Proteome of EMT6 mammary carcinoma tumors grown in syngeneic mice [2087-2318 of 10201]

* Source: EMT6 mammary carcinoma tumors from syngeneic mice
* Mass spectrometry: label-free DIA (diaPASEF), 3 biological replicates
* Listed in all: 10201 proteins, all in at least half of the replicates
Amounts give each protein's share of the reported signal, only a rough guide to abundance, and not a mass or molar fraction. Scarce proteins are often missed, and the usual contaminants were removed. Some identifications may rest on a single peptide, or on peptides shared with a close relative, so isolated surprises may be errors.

{"Gene": "Ppil1", "Description": "Peptidyl-prolyl cis-trans isomerase-like 1", "Amount (ppm)": 62}
{"Gene": "Arl6ip1", "Description": "ADP-ribosylation factor-like protein 6-interacting protein 1", "Amount (ppm)": 62}
{"Gene": "Nip7", "Description": "60S ribosome subunit biogenesis protein NIP7 homolog", "Amount (ppm)": 61}
{"Gene": "Hnrnpll", "Description": "Heterogeneous nuclear ribonucleoprotein L-like", "Amount (ppm)": 61}
{"Gene": "Rigi", "Description": "Antiviral innate immune response receptor RIG-I", "Amount (ppm)": 61}
{"Gene": "Rnf213", "Description": "E3 ubiquitin-protein ligase RNF213", "Amount (ppm)": 61}
{"Gene": "Nudcd1", "Description": "NudC domain-containing protein 1", "Amount (ppm)": 61}
{"Gene": "Sun2", "Description": "SUN domain-containing protein 2", "Amount (ppm)": 61}
{"Gene": "Swap70", "Description": "Switch-associated protein 70", "Amount (ppm)": 61}
{"Gene": "Ssbp1", "Description": "Single-stranded DNA-binding protein, mitochondrial", "Amount (ppm)": 61}
{"Gene": "Lyn", "Description": "Tyrosine-protein kinase Lyn", "Amount (ppm)": 61}
{"Gene": "Yipf3", "Description": "Protein YIPF3", "Amount (ppm)": 61}
{"Gene": "Steap3", "Description": "Metalloreductase STEAP3", "Amount (ppm)": 61}
{"Gene": "Rprd1b", "Description": "Regulation of nuclear pre-mRNA domain-containing protein 1B", "Amount (ppm)": 61}
{"Gene": "Oaf", "Description": "Out at first protein homolog", "Amount (ppm)": 61}
{"Gene": "Ppt1", "Description": "Palmitoyl-protein thioesterase 1", "Amount (ppm)": 61}
{"Gene": "Eci2", "Description": "Enoyl-CoA delta isomerase 2", "Amount (ppm)": 61}
{"Gene": "Ciapin1", "Description": "Anamorsin", "Amount (ppm)": 61}
{"Gene": "Cr1l", "Description": "Complement component receptor 1-like protein", "Amount (ppm)": 61}
{"Gene": "Apcs", "Description": "Serum amyloid P-component", "Amount (ppm)": 61}
{"Gene": "Uba3", "Description": "NEDD8-activating enzyme E1 catalytic subunit", "Amount (ppm)": 61}
{"Gene": "Uba6", "Description": "Ubiquitin-like modifier-activating enzyme 6", "Amount (ppm)": 61}
{"Gene": "Ppm1b", "Description": "Protein phosphatase 1B", "Amount (ppm)": 60}
{"Gene": "Necap2", "Description": "Adaptin ear-binding coat-associated protein 2", "Amount (ppm)": 60}
{"Gene": "Rragd", "Description": "Ras-related GTP-binding protein D", "Amount (ppm)": 60}
{"Gene": "Pgam5", "Description": "Serine/threonine-protein phosphatase PGAM5, mitochondrial", "Amount (ppm)": 60}
{"Gene": "Lgals3bp", "Description": "Galectin-3-binding protein", "Amount (ppm)": 60}
{"Gene": "Fmnl2", "Description": "Formin-like protein 2", "Amount (ppm)": 60}
{"Gene": "Septin8", "Description": "Septin-8", "Amount (ppm)": 60}
{"Gene": "Acsl4", "Description": "Long-chain-fatty-acid--CoA ligase 4", "Amount (ppm)": 60}
{"Gene": "Dock7", "Description": "Dedicator of cytokinesis protein 7", "Amount (ppm)": 60}
{"Gene": "Hspb8", "Description": "Heat shock protein beta-8", "Amount (ppm)": 60}
{"Gene": "Sord", "Description": "Sorbitol dehydrogenase", "Amount (ppm)": 60}
{"Gene": "Gspt2", "Description": "Eukaryotic peptide chain release factor GTP-binding subunit ERF3B", "Amount (ppm)": 60}
{"Gene": "Glrx5", "Description": "Glutaredoxin-related protein 5, mitochondrial", "Amount (ppm)": 60}
{"Gene": "Mboat7", "Description": "Membrane-bound acylglycerophosphatidylinositol O-acyltransferase MBOAT7", "Amount (ppm)": 60}
{"Gene": "Atg7", "Description": "Ubiquitin-like modifier-activating enzyme ATG7", "Amount (ppm)": 60}
{"Gene": "Plbd1", "Description": "Phospholipase B-like 1", "Amount (ppm)": 60}
{"Gene": "Pycr1", "Description": "Pyrroline-5-carboxylate reductase 1, mitochondrial", "Amount (ppm)": 59}
{"Gene": "Tbl2", "Description": "Transducin beta-like protein 2", "Amount (ppm)": 59}
{"Gene": "Pla2g15", "Description": "Lysosomal phospholipase A and acyltransferase", "Amount (ppm)": 59}
{"Gene": "Rbm25", "Description": "RNA-binding protein 25", "Amount (ppm)": 59}
{"Gene": "Ptpra", "Description": "Receptor-type tyrosine-protein phosphatase alpha", "Amount (ppm)": 59}
{"Gene": "Naxd", "Description": "ATP-dependent (S)-NAD(P)H-hydrate dehydratase", "Amount (ppm)": 59}
{"Gene": "Rap1gds1", "Description": "Rap1 GTPase-GDP dissociation stimulator 1", "Amount (ppm)": 59}
{"Gene": "Akr1b8", "Description": "Aldose reductase-related protein 2", "Amount (ppm)": 59}
{"Gene": "Cd81", "Description": "CD81 antigen", "Amount (ppm)": 59}
{"Gene": "Cstf3", "Description": "Cleavage stimulation factor subunit 3", "Amount (ppm)": 59}
{"Gene": "Sdf2l1", "Description": "Stromal cell-derived factor 2-like protein 1", "Amount (ppm)": 59}
{"Gene": "Aldh16a1", "Description": "Aldehyde dehydrogenase family 16 member A1", "Amount (ppm)": 59}
{"Gene": "Tbc1d15", "Description": "TBC1 domain family member 15", "Amount (ppm)": 59}
{"Gene": "Thop1", "Description": "Thimet oligopeptidase", "Amount (ppm)": 59}
{"Gene": "Chmp1a", "Description": "Charged multivesicular body protein 1a", "Amount (ppm)": 59}
{"Gene": "Dnmt1", "Description": "DNA (cytosine-5)-methyltransferase 1", "Amount (ppm)": 59}
{"Gene": "Itpr1", "Description": "Inositol 1,4,5-trisphosphate-gated calcium channel ITPR1", "Amount (ppm)": 59}
{"Gene": "Preb", "Description": "Guanine nucleotide-exchange factor SEC12", "Amount (ppm)": 59}
{"Gene": "Rnmt", "Description": "mRNA cap guanine-N(7) methyltransferase", "Amount (ppm)": 59}
{"Gene": "Uqcrq", "Description": "Cytochrome b-c1 complex subunit 8", "Amount (ppm)": 59}
{"Gene": "Ptcd3", "Description": "Small ribosomal subunit protein mS39", "Amount (ppm)": 59}
{"Gene": "Cyth4", "Description": "Cytohesin-4", "Amount (ppm)": 59}
{"Gene": "Dcakd", "Description": "Dephospho-CoA kinase domain-containing protein", "Amount (ppm)": 59}
{"Gene": "Acsl1", "Description": "Long-chain-fatty-acid--CoA ligase 1", "Amount (ppm)": 59}
{"Gene": "Hebp1", "Description": "Heme-binding protein 1", "Amount (ppm)": 59}
{"Gene": "Plscr3", "Description": "Phospholipid scramblase 3", "Amount (ppm)": 59}
{"Gene": "Aco1", "Description": "Cytoplasmic aconitate hydratase", "Amount (ppm)": 59}
{"Gene": "Nktr", "Description": "NK-tumor recognition protein", "Amount (ppm)": 59}
{"Gene": "Nhp2", "Description": "H/ACA ribonucleoprotein complex subunit 2", "Amount (ppm)": 59}
{"Gene": "Azgp1", "Description": "Zinc-alpha-2-glycoprotein", "Amount (ppm)": 58}
{"Gene": "Nmral1", "Description": "NmrA-like family domain-containing protein 1", "Amount (ppm)": 58}
{"Gene": "Cpsf6", "Description": "Cleavage and polyadenylation specificity factor subunit 6", "Amount (ppm)": 58}
{"Gene": "Kif3b", "Description": "Kinesin-like protein KIF3B", "Amount (ppm)": 58}
{"Gene": "Brpf1", "Description": "Peregrin", "Amount (ppm)": 58}
{"Gene": "Paip1", "Description": "Polyadenylate-binding protein-interacting protein 1", "Amount (ppm)": 58}
{"Gene": "Tex264", "Description": "Testis-expressed protein 264 homolog", "Amount (ppm)": 58}
{"Gene": "Lama4", "Description": "Laminin subunit alpha-4", "Amount (ppm)": 58}
{"Gene": "Sh3kbp1", "Description": "SH3 domain-containing kinase-binding protein 1", "Amount (ppm)": 58}
{"Gene": "Dnajc7", "Description": "DnaJ homolog subfamily C member 7", "Amount (ppm)": 58}
{"Gene": "As3mt", "Description": "Arsenite methyltransferase", "Amount (ppm)": 58}
{"Gene": "Stim1", "Description": "Stromal interaction molecule 1", "Amount (ppm)": 58}
{"Gene": "Plaur", "Description": "Urokinase plasminogen activator surface receptor", "Amount (ppm)": 58}
{"Gene": "Osbpl9", "Description": "Oxysterol-binding protein-related protein 9", "Amount (ppm)": 58}
{"Gene": "Mia3", "Description": "Transport and Golgi organization protein 1 homolog", "Amount (ppm)": 58}
{"Gene": "Il1rl1", "Description": "Interleukin-1 receptor-like 1", "Amount (ppm)": 58}
{"Gene": "Skic8", "Description": "Superkiller complex protein 8", "Amount (ppm)": 58}
{"Gene": "Scamp2", "Description": "Secretory carrier-associated membrane protein 2", "Amount (ppm)": 58}
{"Gene": "Rragb", "Description": "Ras-related GTP-binding protein B", "Amount (ppm)": 58}
{"Gene": "Slc2a3", "Description": "Solute carrier family 2, facilitated glucose transporter member 3", "Amount (ppm)": 58}
{"Gene": "Sart3", "Description": "Spliceosome associated factor 3, U4/U6 recycling protein", "Amount (ppm)": 58}
{"Gene": "Prpf4", "Description": "U4/U6 small nuclear ribonucleoprotein Prp4", "Amount (ppm)": 58}
{"Gene": "Zc3hav1", "Description": "Zinc finger CCCH-type antiviral protein 1", "Amount (ppm)": 58}
{"Gene": "Emc8", "Description": "ER membrane protein complex subunit 8", "Amount (ppm)": 57}
{"Gene": "Arhgap8", "Description": "Rho GTPase-activating protein 8", "Amount (ppm)": 57}
{"Gene": "Sh2d3c", "Description": "SH2 domain-containing protein 3C", "Amount (ppm)": 57}
{"Gene": "Ckap5", "Description": "Cytoskeleton-associated protein 5", "Amount (ppm)": 57}
{"Gene": "Eci1", "Description": "Enoyl-CoA delta isomerase 1, mitochondrial", "Amount (ppm)": 57}
{"Gene": "Bcat2", "Description": "Branched-chain-amino-acid aminotransferase, mitochondrial", "Amount (ppm)": 57}
{"Gene": "Vps26b", "Description": "Vacuolar protein sorting-associated protein 26B", "Amount (ppm)": 57}
{"Gene": "Tbl1x", "Description": "F-box-like/WD repeat-containing protein TBL1X", "Amount (ppm)": 57}
{"Gene": "Kpna1", "Description": "Importin subunit alpha-5", "Amount (ppm)": 57}
{"Gene": "Stk3", "Description": "Serine/threonine-protein kinase 3", "Amount (ppm)": 57}
{"Gene": "Tmem205", "Description": "Transmembrane protein 205", "Amount (ppm)": 57}
{"Gene": "Pld4", "Description": "5'-3' exonuclease PLD4", "Amount (ppm)": 57}
{"Gene": "Nmt1", "Description": "Glycylpeptide N-tetradecanoyltransferase 1", "Amount (ppm)": 57}
{"Gene": "Nup88", "Description": "Nuclear pore complex protein Nup88", "Amount (ppm)": 57}
{"Gene": "Eral1", "Description": "GTPase Era, mitochondrial", "Amount (ppm)": 57}
{"Gene": "Cops8", "Description": "COP9 signalosome complex subunit 8", "Amount (ppm)": 57}
{"Gene": "Dcps", "Description": "m7GpppX diphosphatase", "Amount (ppm)": 57}
{"Gene": "Rps6ka3", "Description": "Ribosomal protein S6 kinase alpha-3", "Amount (ppm)": 57}
{"Gene": "Brf2", "Description": "Transcription factor IIIB 50 kDa subunit", "Amount (ppm)": 57}
{"Gene": "Eps15", "Description": "Epidermal growth factor receptor substrate 15", "Amount (ppm)": 57}
{"Gene": "Aldh3b1", "Description": "Aldehyde dehydrogenase family 3 member B1", "Amount (ppm)": 57}
{"Gene": "Eml2", "Description": "Echinoderm microtubule-associated protein-like 2", "Amount (ppm)": 57}
{"Gene": "Ahcyl1", "Description": "S-adenosylhomocysteine hydrolase-like protein 1", "Amount (ppm)": 57}
{"Gene": "Ctnna1", "Description": "Catenin alpha-1", "Amount (ppm)": 57}
{"Gene": "Sel1l", "Description": "Protein sel-1 homolog 1", "Amount (ppm)": 57}
{"Gene": "Eea1", "Description": "Early endosome antigen 1", "Amount (ppm)": 57}
{"Gene": "Col5a1", "Description": "Collagen alpha-1(V) chain", "Amount (ppm)": 57}
{"Gene": "Chmp5", "Description": "Charged multivesicular body protein 5", "Amount (ppm)": 57}
{"Gene": "Ecpas", "Description": "Proteasome adapter and scaffold protein ECM29", "Amount (ppm)": 57}
{"Gene": "Ilvbl", "Description": "2-hydroxyacyl-CoA lyase 2", "Amount (ppm)": 57}
{"Gene": "Arhgap10", "Description": "Rho GTPase-activating protein 10", "Amount (ppm)": 57}
{"Gene": "Abi1", "Description": "Abl interactor 1", "Amount (ppm)": 57}
{"Gene": "Exosc6", "Description": "Exosome complex component MTR3", "Amount (ppm)": 57}
{"Gene": "H1-1", "Description": "Histone H1.1", "Amount (ppm)": 57}
{"Gene": "Uchl3", "Description": "Ubiquitin carboxyl-terminal hydrolase isozyme L3", "Amount (ppm)": 57}
{"Gene": "Dpysl3", "Description": "Dihydropyrimidinase-related protein 3", "Amount (ppm)": 56}
{"Gene": "Smarcc2", "Description": "SWI/SNF complex subunit SMARCC2", "Amount (ppm)": 56}
{"Gene": "Ppa2", "Description": "Inorganic pyrophosphatase 2, mitochondrial", "Amount (ppm)": 56}
{"Gene": "Gbe1", "Description": "1,4-alpha-glucan-branching enzyme", "Amount (ppm)": 56}
{"Gene": "Clip2", "Description": "CAP-Gly domain-containing linker protein 2", "Amount (ppm)": 56}
{"Gene": "Gfm1", "Description": "Elongation factor G, mitochondrial", "Amount (ppm)": 56}
{"Gene": "Abca4", "Description": "Retinal-specific phospholipid-transporting ATPase ABCA4", "Amount (ppm)": 56}
{"Gene": "Pip4p2", "Description": "Type 2 phosphatidylinositol 4,5-bisphosphate 4-phosphatase", "Amount (ppm)": 56}
{"Gene": "Stx8", "Description": "Syntaxin-8", "Amount (ppm)": 56}
{"Gene": "Papss2", "Description": "Bifunctional 3'-phosphoadenosine 5'-phosphosulfate synthase 2", "Amount (ppm)": 56}
{"Gene": "Eogt", "Description": "EGF domain-specific O-linked N-acetylglucosamine transferase", "Amount (ppm)": 56}
{"Gene": "Dnaja3", "Description": "DnaJ homolog subfamily A member 3, mitochondrial", "Amount (ppm)": 56}
{"Gene": "Mthfd2", "Description": "Bifunctional methylenetetrahydrofolate dehydrogenase/cyclohydrolase, mitochondrial", "Amount (ppm)": 56}
{"Gene": "Strip1", "Description": "Striatin-interacting protein 1", "Amount (ppm)": 56}
{"Gene": "Ubqln2", "Description": "Ubiquilin-2", "Amount (ppm)": 56}
{"Gene": "Sp100", "Description": "Nuclear autoantigen Sp-100", "Amount (ppm)": 56}
{"Gene": "Klkb1", "Description": "Plasma kallikrein", "Amount (ppm)": 56}
{"Gene": "Ak4", "Description": "Adenylate kinase 4, mitochondrial", "Amount (ppm)": 56}
{"Gene": "Yes1", "Description": "Tyrosine-protein kinase Yes", "Amount (ppm)": 56}
{"Gene": "Cpt2", "Description": "Carnitine O-palmitoyltransferase 2, mitochondrial", "Amount (ppm)": 56}
{"Gene": "Ube2v2", "Description": "Ubiquitin-conjugating enzyme E2 variant 2", "Amount (ppm)": 56}
{"Gene": "Lsm7", "Description": "U6 snRNA-associated Sm-like protein LSm7", "Amount (ppm)": 56}
{"Gene": "Slc6a6", "Description": "Sodium- and chloride-dependent taurine transporter", "Amount (ppm)": 56}
{"Gene": "Unc45a", "Description": "Protein unc-45 homolog A", "Amount (ppm)": 56}
{"Gene": "Ctsa", "Description": "Lysosomal protective protein", "Amount (ppm)": 55}
{"Gene": "Ipo9", "Description": "Importin-9", "Amount (ppm)": 55}
{"Gene": "Cd5l", "Description": "CD5 antigen-like", "Amount (ppm)": 55}
{"Gene": "Polr2f", "Description": "DNA-directed RNA polymerases I, II, and III subunit RPABC2", "Amount (ppm)": 55}
{"Gene": "Cda", "Description": "Cytidine deaminase", "Amount (ppm)": 55}
{"Gene": "Tnni1", "Description": "Troponin I, slow skeletal muscle", "Amount (ppm)": 55}
{"Gene": "Drg1", "Description": "Developmentally-regulated GTP-binding protein 1", "Amount (ppm)": 55}
{"Gene": "Mtrex", "Description": "Exosome RNA helicase MTR4", "Amount (ppm)": 55}
{"Gene": "Xrn2", "Description": "5'-3' exoribonuclease 2", "Amount (ppm)": 55}
{"Gene": "Brox", "Description": "BRO1 domain-containing protein BROX", "Amount (ppm)": 55}
{"Gene": "Parp9", "Description": "Protein mono-ADP-ribosyltransferase PARP9", "Amount (ppm)": 55}
{"Gene": "Lmf1", "Description": "Lipase maturation factor 1", "Amount (ppm)": 55}
{"Gene": "Rpf2", "Description": "Ribosome production factor 2 homolog", "Amount (ppm)": 55}
{"Gene": "Abcb8", "Description": "Mitochondrial potassium channel ATP-binding subunit", "Amount (ppm)": 55}
{"Gene": "Ampd3", "Description": "AMP deaminase 3", "Amount (ppm)": 55}
{"Gene": "Huwe1", "Description": "E3 ubiquitin-protein ligase HUWE1", "Amount (ppm)": 55}
{"Gene": "Hk3", "Description": "Hexokinase-3", "Amount (ppm)": 55}
{"Gene": "Pno1", "Description": "RNA-binding protein PNO1", "Amount (ppm)": 55}
{"Gene": "Hnrnph2", "Description": "Heterogeneous nuclear ribonucleoprotein H2", "Amount (ppm)": 55}
{"Gene": "Ncs1", "Description": "Neuronal calcium sensor 1", "Amount (ppm)": 55}
{"Gene": "Eif2ak4", "Description": "eIF-2-alpha kinase GCN2", "Amount (ppm)": 55}
{"Gene": "Smarcb1", "Description": "SWI/SNF-related matrix-associated actin-dependent regulator of chromatin subfamily B member 1", "Amount (ppm)": 55}
{"Gene": "Baz1b", "Description": "Tyrosine-protein kinase BAZ1B", "Amount (ppm)": 55}
{"Gene": "Vcan", "Description": "Versican core protein", "Amount (ppm)": 55}
{"Gene": "Ppif", "Description": "Peptidyl-prolyl cis-trans isomerase F, mitochondrial", "Amount (ppm)": 55}
{"Gene": "Me3", "Description": "NADP-dependent malic enzyme, mitochondrial", "Amount (ppm)": 54}
{"Gene": "Plek", "Description": "Pleckstrin", "Amount (ppm)": 54}
{"Gene": "Smc4", "Description": "Structural maintenance of chromosomes protein 4", "Amount (ppm)": 54}
{"Gene": "Smpdl3b", "Description": "Acid sphingomyelinase-like phosphodiesterase 3b", "Amount (ppm)": 54}
{"Gene": "Rhot1", "Description": "Mitochondrial Rho GTPase 1", "Amount (ppm)": 54}
{"Gene": "Rnf126", "Description": "E3 ubiquitin-protein ligase RNF126", "Amount (ppm)": 54}
{"Gene": "Map3k20", "Description": "Mitogen-activated protein kinase kinase kinase 20", "Amount (ppm)": 54}
{"Gene": "Pelp1", "Description": "Proline-, glutamic acid- and leucine-rich protein 1", "Amount (ppm)": 54}
{"Gene": "Serpina6", "Description": "Corticosteroid-binding globulin", "Amount (ppm)": 54}
{"Gene": "Epb41", "Description": "Protein 4.1", "Amount (ppm)": 54}
{"Gene": "Mpst", "Description": "3-mercaptopyruvate sulfurtransferase", "Amount (ppm)": 54}
{"Gene": "Nxn", "Description": "Nucleoredoxin", "Amount (ppm)": 54}
{"Gene": "Clpx", "Description": "ATP-dependent clpX-like chaperone, mitochondrial", "Amount (ppm)": 54}
{"Gene": "Vrk1", "Description": "Serine/threonine-protein kinase VRK1", "Amount (ppm)": 54}
{"Gene": "Exoc4", "Description": "Exocyst complex component 4", "Amount (ppm)": 54}
{"Gene": "Derl2", "Description": "Derlin-2", "Amount (ppm)": 54}
{"Gene": "Npc1", "Description": "NPC intracellular cholesterol transporter 1", "Amount (ppm)": 54}
{"Gene": "Map1lc3b", "Description": "Microtubule-associated protein 1 light chain 3 beta", "Amount (ppm)": 54}
{"Gene": "Map3k5", "Description": "Mitogen-activated protein kinase kinase kinase 5", "Amount (ppm)": 54}
{"Gene": "Pdcl3", "Description": "Phosducin-like protein 3", "Amount (ppm)": 54}
{"Gene": "Nt5dc3", "Description": "5'-nucleotidase domain-containing protein 3", "Amount (ppm)": 54}
{"Gene": "Cnot10", "Description": "CCR4-NOT transcription complex subunit 10", "Amount (ppm)": 54}
{"Gene": "Spint2", "Description": "Kunitz-type protease inhibitor 2", "Amount (ppm)": 54}
{"Gene": "Ppp4c", "Description": "Serine/threonine-protein phosphatase 4 catalytic subunit", "Amount (ppm)": 54}
{"Gene": "Gtpbp1", "Description": "GTP-binding protein 1", "Amount (ppm)": 54}
{"Gene": "Itpa", "Description": "Inosine triphosphate pyrophosphatase", "Amount (ppm)": 54}
{"Gene": "Gsk3b", "Description": "Glycogen synthase kinase-3 beta", "Amount (ppm)": 54}
{"Gene": "Hgs", "Description": "Hepatocyte growth factor-regulated tyrosine kinase substrate", "Amount (ppm)": 54}
{"Gene": "Rai14", "Description": "Ankycorbin", "Amount (ppm)": 54}
{"Gene": "Aak1", "Description": "AP2-associated protein kinase 1", "Amount (ppm)": 53}
{"Gene": "Armt1", "Description": "Damage-control phosphatase ARMT1", "Amount (ppm)": 53}
{"Gene": "Exosc2", "Description": "Exosome complex component RRP4", "Amount (ppm)": 53}
{"Gene": "Atox1", "Description": "Copper transport protein ATOX1", "Amount (ppm)": 53}
{"Gene": "Raver1", "Description": "Ribonucleoprotein PTB-binding 1", "Amount (ppm)": 53}
{"Gene": "Mta1", "Description": "Metastasis-associated protein MTA1", "Amount (ppm)": 53}
{"Gene": "Unc119b", "Description": "Protein unc-119 homolog B", "Amount (ppm)": 53}
{"Gene": "Wdr75", "Description": "WD repeat-containing protein 75", "Amount (ppm)": 53}
{"Gene": "Kiaa2013", "Description": "Uncharacterized protein KIAA2013", "Amount (ppm)": 53}
{"Gene": "Emc6", "Description": "ER membrane protein complex subunit 6", "Amount (ppm)": 53}
{"Gene": "RTRAF", "Description": "RNA transcription, translation and transport factor protein", "Amount (ppm)": 53}
{"Gene": "Brix1", "Description": "Ribosome biogenesis protein BRX1 homolog", "Amount (ppm)": 53}
{"Gene": "Emc4", "Description": "ER membrane protein complex subunit 4", "Amount (ppm)": 53}
{"Gene": "Baiap2", "Description": "BAR/IMD domain-containing adapter protein 2", "Amount (ppm)": 53}
{"Gene": "Gpaa1", "Description": "GPI-anchor transamidase component GPAA1", "Amount (ppm)": 53}
{"Gene": "Itsn2", "Description": "Intersectin-2", "Amount (ppm)": 53}
{"Gene": "Hnrnpul1", "Description": "Heterogeneous nuclear ribonucleoprotein U-like protein 1", "Amount (ppm)": 53}
{"Gene": "Ppp2r5e", "Description": "Serine/threonine-protein phosphatase 2A 56 kDa regulatory subunit epsilon isoform", "Amount (ppm)": 53}
{"Gene": "Gpc1", "Description": "Glypican-1", "Amount (ppm)": 53}
{"Gene": "Polr2b", "Description": "DNA-directed RNA polymerase II subunit RPB2", "Amount (ppm)": 53}
{"Gene": "Snx27", "Description": "Sorting nexin-27", "Amount (ppm)": 53}
{"Gene": "Igbp1", "Description": "Immunoglobulin-binding protein 1", "Amount (ppm)": 53}
{"Gene": "Ap3s1", "Description": "AP-3 complex subunit sigma-1", "Amount (ppm)": 53}
{"Gene": "Pc", "Description": "Pyruvate carboxylase, mitochondrial", "Amount (ppm)": 53}
{"Gene": "Steap2", "Description": "Metalloreductase STEAP2", "Amount (ppm)": 53}
{"Gene": "Tspan31", "Description": "Tetraspanin-31", "Amount (ppm)": 53}
{"Gene": "Des", "Description": "Desmin", "Amount (ppm)": 53}
{"Gene": "Prkca", "Description": "Protein kinase C alpha type", "Amount (ppm)": 53}
{"Gene": "Tram2", "Description": "Translocating chain-associated membrane protein 2", "Amount (ppm)": 53}